Endoprotease bli-4 (bli-4) in Caenorhabditis elegans

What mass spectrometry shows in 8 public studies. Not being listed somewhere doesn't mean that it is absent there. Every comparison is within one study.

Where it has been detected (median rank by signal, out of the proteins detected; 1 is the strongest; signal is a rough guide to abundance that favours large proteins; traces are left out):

  young adult: rank 1900 of 4900 (1 study)
  whole body: rank 2300 of 5200 (4 studies, 1500 to 2900)
  whole organism: rank 2600 of 5200 (2 studies, 2100 to 3100)
  whole animal: rank 3800 of 6000 (1 study)
  L4 larva: rank 3800 of 6000 (1 study)

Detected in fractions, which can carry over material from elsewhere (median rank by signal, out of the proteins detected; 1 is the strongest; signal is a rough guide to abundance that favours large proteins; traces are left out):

  L4 larva, mitochondria: rank 1200 of 5900 (1 study)